Title: CAR 7:0;DC

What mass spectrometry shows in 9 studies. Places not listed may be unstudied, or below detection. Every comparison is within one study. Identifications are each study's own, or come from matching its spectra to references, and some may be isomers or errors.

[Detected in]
- blood serum (Homo sapiens) — 2 studies
- urine (Homo sapiens) — 2 studies
- blood serum (Bos taurus) — 1 study
- induced pluripotent stem cells (Homo sapiens) — 1 study
- pluripotent stem cells (Homo sapiens) — 1 study
- definitive endoderm (Homo sapiens) — 1 study
- anterior foregut endoderm (Homo sapiens) — 1 study
- lung progenitor cells (Homo sapiens) — 1 study
- blood serum (Mus musculus) — 1 study
- blood serum (Oncorhynchus mykiss) — 1 study
- blood serum (Rattus norvegicus) — 1 study